Pseudomonas putida sspB, ClpXP protease specificity-enhancing factor

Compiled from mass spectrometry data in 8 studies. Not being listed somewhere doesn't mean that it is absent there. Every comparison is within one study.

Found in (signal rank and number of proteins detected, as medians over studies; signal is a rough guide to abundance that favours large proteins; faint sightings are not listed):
- cultured cells: no. 1200 of 2100 (8 studies, middle half 1100 to 1300)

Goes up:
- CRISPRi PP_0368+PP_0751+PP_0812 vs control strain [Pseudomonas putida KT2440 CRISPRi strains engineered for isoprenol production]: 2.2-fold (n=3)
- CRISPRi PP_0368+PP_0751+PP_4189 vs control strain [Pseudomonas putida KT2440 CRISPRi strains engineered for isoprenol production]: 2.2-fold (n=3)
- CRISPRi PP_0812+PP_0813+PP_1317 vs control strain [Pseudomonas putida KT2440 CRISPRi strains engineered for isoprenol production]: 2.5-fold (n=3)
- CRISPRi PP_0812+PP_0813+PP_4189 vs control strain [Pseudomonas putida KT2440 CRISPRi strains engineered for isoprenol production]: 2.8-fold (n=3)

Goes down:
- CRISPRi PP_0813+PP_0814+PP_0815 vs control strain [Pseudomonas putida KT2440 CRISPRi strains engineered for isoprenol production]: quantified only in control (n=3)
- CRISPRi PP_0814+PP_0815+PP_1506 vs control strain [Pseudomonas putida KT2440 CRISPRi strains engineered for isoprenol production]: quantified only in control (n=3)